## Macaca fascicularis FHIT (Bis(5-adenosyl)-triphosphatase)

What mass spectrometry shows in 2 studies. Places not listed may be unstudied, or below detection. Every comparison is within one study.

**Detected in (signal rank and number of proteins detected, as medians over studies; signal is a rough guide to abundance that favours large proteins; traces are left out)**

- cerebral cortex | rank 3100 of 5300 (1 study)
- spinal cord | rank 3100 of 5200 (1 study)

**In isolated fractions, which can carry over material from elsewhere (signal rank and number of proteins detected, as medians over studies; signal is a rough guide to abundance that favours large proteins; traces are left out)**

- cerebral cortex, synaptosomes | rank 1700 of 7900 (1 study)